# Homo sapiens CHMP1A – Charged multivesicular body protein 1a [Q9HD42] (entries 1 to 237 of 713)

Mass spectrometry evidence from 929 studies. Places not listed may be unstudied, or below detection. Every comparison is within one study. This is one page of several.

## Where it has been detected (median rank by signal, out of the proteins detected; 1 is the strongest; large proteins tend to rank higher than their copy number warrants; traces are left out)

* telencephalic organoids — rank 550 of 5900 (1 study)
* double-positive cells — rank 590 of 5800 (1 study)
* neurons — rank 590 of 5800 (1 study)
* iPSC-derived dopaminergic neurons — rank 790 of 8800 (1 study)
* giant cell tumor of bone cells — rank 860 of 7000 (1 study)
* BLM cells — rank 940 of 7700 (1 study)
* hematopoietic stem cells — rank 640 of 3500 (1 study)
* pluripotent stem cells — rank 820 of 5600 (1 study)
* osteoblasts — rank 920 of 7100 (1 study)
* neural progenitor cells — rank 960 of 7300 (3 studies, 740 to 2300)
* VL-17A cells — rank 890 of 6100 (1 study)
* KM12SM cells — rank 960 of 6700 (1 study)
* KM12C cells — rank 1000 of 6800 (1 study)
* Merkel cell carcinoma xenograft tumor (Homo sapiens with Mus musculus) — rank 1300 of 11000 (1 study)
* MelJuSo cells — rank 1000 of 6700 (1 study)
* stratum corneum — rank 750 of 3500 (1 study)
* NCI-H23 cells — rank 1000 of 6100 (2 studies, 740 to 1300)
* occipital artery — rank 880 of 4200 (1 study)
* osteosarcoma cells — rank 1200 of 7100 (1 study)
* mesangial cells — rank 1200 of 6800 (1 study)
* skin organoid epidermis — rank 1200 of 7100 (1 study)
* BEAS-2B cells — rank 1000 of 5100 (2 studies, 750 to 1300)
* HEK293 Flp-In cells — rank 1300 of 8400 (1 study)
* gingival fibroblasts (Homo sapiens with Human alphaherpesvirus 1) — rank 1000 of 5200 (1 study)
* aortic smooth muscle cells — rank 1100 of 5300 (1 study)
* renal proximal tubular epithelial cells — rank 1300 of 7500 (1 study)
* SK-MEL-147 cells — rank 1300 of 8000 (1 study)
* medulloblastoma tumor — rank 1300 of 8300 (1 study)
* HK-2 cells (Homo sapiens with Severe acute respiratory syndrome coronavirus 2) — rank 980 of 4300 (1 study)
* HFFF-TERT fibroblasts (Homo sapiens with human cytomegalovirus) — rank 1300 of 7300 (1 study)
* kidney tubules — rank 1100 of 5000 (1 study)
* urothelial cells — rank 1400 of 7500 (1 study)
* uterine fluid — rank 770 of 2400 (1 study)
* urothelial cells (Homo sapiens with BK polyomavirus) — rank 1400 of 7500 (1 study)
* renal proximal tubular epithelial cells (Homo sapiens with BK polyomavirus) — rank 1400 of 7500 (1 study)
* MD55A3 cells — rank 1400 of 7700 (1 study)
* AC16 cells — rank 1300 of 6500 (2 studies, 1100 to 1500)
* lymphoma cell lines — rank 1500 of 9100 (1 study)
* iPSC-derived midbrain dopaminergic neurons — rank 1300 of 6800 (2 studies, 820 to 1800)
* H1299 cells — rank 1400 of 7300 (3 studies, 1200 to 1900)
* Huh7 cells (Homo sapiens with MERS coronavirus) — rank 1300 of 6900 (1 study)
* T47D cells — rank 1200 of 5200 (6 studies, 630 to 1900)
* differentiated neural progenitor cells — rank 1300 of 5900 (1 study)
* RCC4 cells — rank 1300 of 6300 (1 study)
* Flp-In 293 cells — rank 1400 of 7700 (1 study)
* IMR-90 cells — rank 1400 of 7500 (1 study)
* NCI-H292 cells — rank 1300 of 6000 (1 study)
* colon cancer cells — rank 1300 of 6100 (1 study)
* neutrophils — rank 920 of 3000 (3 studies, 570 to 2000)
* CD4+ CAR-T cells — rank 1200 of 5100 (1 study)
* MCF-7 cells — rank 1300 of 5400 (23 studies, middle half 1100 to 1700)
* blood outgrowth endothelial cells — rank 1600 of 8300 (1 study)
* AGS cells — rank 1200 of 5300 (3 studies, 1200 to 1600)
* A2780 cells — rank 1500 of 7300 (3 studies, 1300 to 2700)
* Calu-3 cells (Homo sapiens with Severe acute respiratory syndrome coronavirus 2) — rank 1500 of 7400 (3 studies, 970 to 1800)
* 3D intestinal model — rank 560 of 1100 (1 study)
* temporal artery — rank 1100 of 4200 (1 study)
* SK-MEL-2 cells — rank 1400 of 6600 (1 study)
* ventricular zone — rank 900 of 2600 (1 study)
* CHME3 cells — rank 1100 of 3800 (1 study)
* kidney endothelial cells — rank 1700 of 8500 (1 study)
* low-grade serous ovarian carcinoma cell lines — rank 1300 of 5500 (1 study)
* trophectoderm-like cells — rank 1700 of 8600 (1 study)
* T-ALL cells — rank 1600 of 7500 (1 study)
* Calu-3 cells — rank 1600 of 7400 (2 studies, 920 to 2200)
* A431 cells — rank 1400 of 6200 (4 studies, 870 to 2000)
* SK-N-SH cells (Homo sapiens with Severe acute respiratory syndrome coronavirus 2) — rank 1300 of 4600 (1 study)
* HaCaT cells (Homo sapiens with Human alphaherpesvirus 1) — rank 1400 of 5800 (1 study)
* midbrain organoids — rank 1500 of 6300 (1 study)
* liver endothelial cells — rank 1700 of 8400 (1 study)
* Mast97 cells — rank 1800 of 8700 (1 study)
* brain endothelial cells — rank 1800 of 8500 (1 study)
* vertebra — rank 1400 of 5700 (1 study)
* QBI-293 cells — rank 1600 of 7000 (1 study)
* luminal progenitor cells — rank 1500 of 5800 (1 study)
* SEM cells — rank 1700 of 8100 (1 study)
* HFFF-TERT fibroblasts — rank 1600 of 6900 (2 studies, 1500 to 1700)
* HFFF-TERT fibroblasts (Homo sapiens with Vaccinia virus) — rank 1600 of 6900 (2 studies)
* iPSC-derived astrocytes (Homo sapiens with JC polyomavirus) — rank 1700 of 7600 (1 study)
* rectal cancer — rank 1200 of 4000 (1 study)
* LPS141 cells — rank 1600 of 6600 (1 study)
* endothelial colony forming cells — rank 1800 of 8300 (1 study)
* lung endothelial cells — rank 1800 of 8500 (1 study)
* SH-SY5Y cells — rank 1700 of 7500 (12 studies, middle half 1500 to 2000)
* OECM-1 cells — rank 1600 of 6700 (1 study)
* pancreatic ductal adenocarcinoma xenograft (Homo sapiens with Mus musculus) — rank 1000 of 2800 (1 study)
* EGI-1 cells — rank 1500 of 5800 (1 study)
* colorectal cancer organoids — rank 1600 of 6200 (1 study)
* dermal microvascular endothelial cells — rank 1600 of 6700 (2 studies, 1400 to 1900)
* intestinal organoid monolayers (Homo sapiens with microbial community) — rank 1600 of 6300 (1 study)
* NB4 cells — rank 1600 of 6000 (1 study)
* skin tumor — rank 1600 of 6500 (1 study)
* bone marrow mesenchymal stem cells — rank 1500 of 5500 (2 studies, 800 to 2200)
* LS1034 cells — rank 1800 of 7900 (1 study)
* AMO-1 cells — rank 1000 of 2600 (1 study)
* CD8+ CAR-T cells — rank 1600 of 6400 (1 study)
* RMG-1 cells — rank 1000 of 2500 (1 study)
* brain organoids (Homo sapiens with Oropouche virus) — rank 1500 of 5200 (1 study)
* colorectal tumor — rank 2100 of 10000 (1 study)
* 293T cells (Homo sapiens with Severe acute respiratory syndrome coronavirus 2) — rank 1800 of 7600 (1 study)
* differentiated SH-SY5Y cells — rank 750 of 1300 (1 study)
* MAST109 cells — rank 1900 of 8700 (1 study)
* H9 embryonic stem cells — rank 1400 of 4600 (1 study)
* synovial fibroblasts — rank 1300 of 4100 (2 studies, 280 to 2400)
* EA.hy926 cells — rank 1900 of 7900 (2 studies, 1800 to 1900)
* DU145 cells — rank 1600 of 6200 (2 studies, 1000 to 2300)
* EBC-1 cells — rank 1500 of 5000 (2 studies, 1000 to 1900)
* synovial membrane — rank 1800 of 7000 (1 study)
* HCT-15 cells — rank 1600 of 5900 (2 studies, 760 to 2500)
* limbal epithelial stem cells — rank 1400 of 4100 (1 study)
* NCI-H1975 cells — rank 1600 of 5500 (2 studies, 1100 to 2100)
* prefrontal cortex — rank 2000 of 8500 (1 study)
* KG-1 cells — rank 1700 of 6000 (1 study)
* cortical plate — rank 1100 of 2600 (1 study)
* T cells — rank 1500 of 4600 (4 studies, 610 to 1800)
* HepG2 cells — rank 1800 of 6700 (16 studies, middle half 1400 to 2800)
* cardiac endothelial cells — rank 2000 of 8400 (1 study)
* HCC1937 cells — rank 1400 of 4100 (1 study)
* MIA PaCa-2 cells — rank 1600 of 5600 (10 studies, middle half 1400 to 2100)
* HAP1 cells — rank 1900 of 7100 (11 studies, middle half 1400 to 2200)
* HMy2.C1R cells — rank 1900 of 7700 (1 study)
* jejunal enterocytes — rank 1700 of 6200 (1 study)
* esophagus — rank 1500 of 4600 (4 studies, 1200 to 2500)
* SW480 cells — rank 1800 of 6900 (7 studies, 1100 to 2200)
* imBMEP-A cells — rank 1300 of 3500 (1 study)
* SK-OV-3 cells — rank 1500 of 4400 (4 studies, 390 to 2600)
* Jurkat cells — rank 1800 of 6500 (14 studies, middle half 1200 to 2200)
* SET-2 cells — rank 1700 of 5900 (1 study)
* liver metastasis — rank 1900 of 7000 (1 study)
* placental villi (Homo sapiens with Zika virus) — rank 1300 of 3200 (1 study)
* Huh7 xenograft tumor (Homo sapiens with Mus musculus) — rank 1500 of 4400 (1 study)
* thoracic aorta — rank 1800 of 6800 (1 study)
* HUVEC — rank 1800 of 6500 (5 studies, 1200 to 2900)
* skin fibroblasts — rank 1500 of 4500 (6 studies, 730 to 2400)
* meninges — rank 1300 of 3100 (1 study)
* H460 cells — rank 1800 of 6500 (1 study)
* intestine — rank 1100 of 2200 (1 study)
* SKOV3-IP1 cells — rank 1800 of 6300 (1 study)
* HT-29 cells — rank 1900 of 7100 (6 studies, 1500 to 2300)
* A549 cells (Homo sapiens with Severe acute respiratory syndrome coronavirus 2) — rank 1800 of 6000 (2 studies, 1500 to 2000)
* HPNE cells — rank 1600 of 4900 (1 study)
* Ishikawa cells — rank 1700 of 5400 (2 studies, 770 to 2600)
* kidney tubular epithelial cells — rank 2200 of 9200 (1 study)
* placental villi — rank 1300 of 3200 (1 study)
* oral squamous cell carcinoma tissue — rank 950 of 1700 (1 study)
* AC16 cells (Homo sapiens with Severe acute respiratory syndrome coronavirus 2) — rank 1500 of 4400 (1 study)
* mammary epithelial and breast cancer cell lines — rank 1500 of 4300 (1 study)
* Ewing sarcoma cells — rank 2000 of 7300 (1 study)
* urine — rank 1100 of 2100 (4 studies, 970 to 1200)
* breast cell lines — rank 1100 of 2300 (1 study)
* A-498 cells — rank 1700 of 5300 (2 studies, 1600 to 1800)
* left atrium — rank 1700 of 5300 (1 study)
* 22Rv1 cells — rank 1700 of 4900 (7 studies, 460 to 3000)
* U1 cells (Homo sapiens with Human immunodeficiency virus 1) — rank 1900 of 6400 (1 study)
* KM12L4a cells — rank 1800 of 5600 (1 study)
* MOLT-4 cells — rank 1800 of 5600 (2 studies, 1300 to 2200)
* ML-2 cells — rank 1800 of 5800 (1 study)
* K562 cells — rank 1900 of 6200 (20 studies, middle half 1600 to 2500)
* LGG275 astrocytoma cells — rank 1700 of 5300 (1 study)
* Huh7 cells (Homo sapiens with SARS coronavirus) — rank 1900 of 6500 (1 study)
* cancer cell lines — rank 2000 of 6900 (2 studies, 1900 to 2000)
* epidermis of skin equivalent — rank 1400 of 3700 (1 study)
* iPSC-derived neuronal cells — rank 2100 of 7600 (1 study)
* BT-20 cells — rank 1800 of 6000 (2 studies, 1100 to 2600)
* stem cell-derived islets — rank 1600 of 4700 (1 study)
* myotubes — rank 1700 of 4800 (1 study)
* coronary artery smooth muscle cells — rank 1400 of 3600 (2 studies, 1400 to 1500)
* induced neurons — rank 2000 of 6700 (4 studies, 1800 to 3500)
* OKF6/TERT1 cells — rank 1600 of 4100 (1 study)
* brainstem organoids — rank 1300 of 3000 (1 study)
* PANC-1 and stellate cell co-culture — rank 1100 of 2200 (1 study)
* soleus muscle — rank 1500 of 3600 (1 study)
* 293T cells — rank 1800 of 5400 (2 studies, 1700 to 1900)
* U2OS cells — rank 1900 of 6000 (14 studies, middle half 1600 to 3300)
* AML cells — rank 1900 of 6000 (3 studies, 1400 to 3100)
* mesenchymal stem cells — rank 2000 of 6900 (2 studies, 1900 to 2200)
* mobilized peripheral blood CD34+ cells — rank 2200 of 8300 (1 study)
* regulatory T cells — rank 1400 of 3100 (1 study)
* hESC-derived organoids — rank 2100 of 7200 (1 study)
* AsPC-1 cells — rank 2000 of 6700 (1 study)
* GSC456 glioblastoma stem cells — rank 2100 of 7000 (1 study)
* dermal lymphatic endothelial cells — rank 1700 of 4600 (1 study)
* SD-1 cells — rank 1900 of 5700 (1 study)
* HFFF2 cells — rank 2000 of 6700 (1 study)
* HCT116 cells — rank 1900 of 5700 (28 studies, middle half 1500 to 2300)
* tumor pericytes — rank 1900 of 5600 (1 study)
* OCI-Ly1 cells — rank 2200 of 7900 (1 study)
* SaOS-2 cells — rank 2100 of 7000 (1 study)
* OCI-AML5 cells — rank 1900 of 5900 (1 study)
* CD3+ T cells — rank 1400 of 3100 (1 study)
* skull — rank 1600 of 4200 (2 studies, 1600 to 1700)
* THP-1 cells — rank 2000 of 6100 (8 studies, middle half 1800 to 2200)
* SW620 cells — rank 2100 of 6800 (3 studies, 1600 to 2200)
* MCF10A cells — rank 2000 of 6400 (6 studies, 1500 to 3900)
* embryoid bodies — rank 2100 of 7200 (1 study)
* Caco-2 cells (Homo sapiens with Severe acute respiratory syndrome coronavirus 2) — rank 1800 of 5100 (4 studies, 1400 to 2700)
* astrocytes — rank 1600 of 4000 (3 studies, 1400 to 2400)
* HEK293 cells — rank 2000 of 6600 (37 studies, middle half 1400 to 2700)
* OPM-2 cells — rank 2300 of 8100 (1 study)
* bone marrow stromal cells — rank 1300 of 2800 (2 studies, 820 to 1900)
* HFFF2 cells (Homo sapiens with Human betaherpesvirus 5) — rank 2100 of 6800 (1 study)
* embryonic stem cells — rank 2200 of 7200 (5 studies, 1400 to 3400)
* cerebral organoids — rank 2000 of 6500 (6 studies, 1600 to 3100)
* MRC-5 cells — rank 1700 of 4700 (2 studies, 980 to 2500)
* BeWo b30 cells — rank 1600 of 4000 (1 study)
* nasal epithelium ALI culture — rank 1700 of 4300 (1 study)
* H1792 cells — rank 1400 of 2900 (1 study)
* vertebra bone marrow — rank 1900 of 5400 (1 study)
* iPSC-derived neural cells — rank 2300 of 8300 (1 study)
* NCI-H2030 cells — rank 1900 of 5600 (2 studies, 1300 to 2500)
* ovarian clear cell carcinoma cells — rank 2000 of 6100 (1 study)
* skin — rank 1800 of 4700 (5 studies, 1500 to 2300)
* fibroblasts — rank 2100 of 6800 (5 studies, 1400 to 2500)
* HEK293T cells — rank 1900 of 5600 (35 studies, middle half 1600 to 2600)
* astrocytes (Homo sapiens with Severe acute respiratory syndrome coronavirus 2) — rank 1900 of 5600 (1 study)
* Caco-2 cells — rank 1900 of 5200 (5 studies, 1400 to 3700)
* RPTEC/TERT1 cells — rank 1600 of 4000 (1 study)
* LUHMES cells — rank 1800 of 4700 (2 studies)
* colon — rank 1700 of 4400 (4 studies, 1300 to 2900)
* pancreatic cancer cells — rank 2000 of 5900 (2 studies, 1800 to 2200)
* cartilage chondrocytes — rank 1400 of 3100 (1 study)
* glioblastoma cells — rank 2200 of 6800 (4 studies, 960 to 2800)
* induced pluripotent stem cells — rank 2300 of 7700 (10 studies, middle half 1700 to 3000)
* lung adenocarcinoma cells — rank 2200 of 7100 (2 studies, 1600 to 2800)
* ARPE-19 cells — rank 2100 of 6600 (2 studies, 1400 to 2900)
* HGEK-16 gingival keratinocytes (Homo sapiens with Aggregatibacter actinomycetemcomitans) — rank 1500 of 3300 (1 study)
* ChiPS4 cells — rank 1600 of 3900 (1 study)
* OCI-AML2 cells — rank 1900 of 5200 (2 studies, 1600 to 2300)
* Huh7 cells (Homo sapiens with Severe acute respiratory syndrome coronavirus 2) — rank 2000 of 5900 (2 studies, 1600 to 2400)
* podocytes — rank 1400 of 2900 (1 study)
* SKM-1 cells — rank 2100 of 6000 (1 study)
* prostate cancer cells — rank 2400 of 8400 (2 studies, 1800 to 3100)
* cardiac fibroblasts — rank 1700 of 3900 (1 study)
* aortic endothelial cells — rank 2100 of 6100 (2 studies, 1900 to 2300)
* A549 cells (Homo sapiens with Influenza A virus) — rank 2200 of 7100 (4 studies, 1500 to 2800)
* HaCaT cells — rank 2000 of 5800 (5 studies, 1300 to 4700)
* lung — rank 2000 of 5800 (5 studies, 1700 to 2400)